## sif Protein still life, isoform SIF type 1 in Drosophila melanogaster

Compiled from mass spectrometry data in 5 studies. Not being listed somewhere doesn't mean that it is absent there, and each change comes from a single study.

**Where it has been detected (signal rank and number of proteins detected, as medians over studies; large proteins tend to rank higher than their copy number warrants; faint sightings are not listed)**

  head [no. 720 of 5300 (3 studies, 350 to 1100)]
  larva [no. 2700 of 5000 (1 study)]

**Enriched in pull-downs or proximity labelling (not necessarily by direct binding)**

  immunoprecipitates from synaptosome preparations of adult Drosophila melanogaster heads; anti-BRP immunoprecipitation vs IgG control: 60× (n=4)